# PF3D7_1352500, Thioredoxin-related protein, putative in Plasmodium falciparum

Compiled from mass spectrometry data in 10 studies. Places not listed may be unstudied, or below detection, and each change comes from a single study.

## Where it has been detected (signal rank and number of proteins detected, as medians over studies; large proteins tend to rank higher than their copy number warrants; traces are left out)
• gametocytes: #10 of 4300 (1 study)
• cultured cells: #39 of 3500 (3 studies, 16 to 76)
• cultured cells (Plasmodium falciparum with Homo sapiens): #48 of 2500 (1 study)
• asexual blood stage (Plasmodium falciparum with Homo sapiens): #140 of 5900 (1 study)
• stage V gametocytes: #94 of 2300 (1 study)

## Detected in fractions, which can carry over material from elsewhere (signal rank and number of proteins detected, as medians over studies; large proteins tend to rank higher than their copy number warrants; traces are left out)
• gametocytes, 35-45% sucrose fraction: #13 of 1700 (1 study)
• gametocytes, 45-60% sucrose fraction: #22 of 1700 (1 study)
• gametocytes, 25-35% sucrose fraction: #24 of 1600 (1 study)

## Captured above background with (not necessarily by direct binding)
• probe 1590 pull-down vs DMSO control — probe pull-downs from saponin-freed Plasmodium falciparum 3D7 blood-stage parasites — 3.3× (n=3)
• probe 1591 pull-down vs DMSO control — probe pull-downs from saponin-freed Plasmodium falciparum 3D7 blood-stage parasites — 3.1× (n=3)
• OZ727 probe (1 h) vs DMSO — click-chemistry pull-downs of alkylated proteins from Plasmodium falciparum-infected human red blood cells — 6.5× (n=6)
• HA-tagged CyRPA pull-down vs untagged control, both DSP crosslinked — anti-HA immunoprecipitates from saponin-lysed Plasmodium falciparum 3D7 schizonts grown in human erythrocytes — 3.2× (n=3)
• HA-tagged PfRh5 pull-down vs untagged control, both DSP crosslinked — anti-HA immunoprecipitates from saponin-lysed Plasmodium falciparum 3D7 schizonts grown in human erythrocytes — 5.3× (n=3)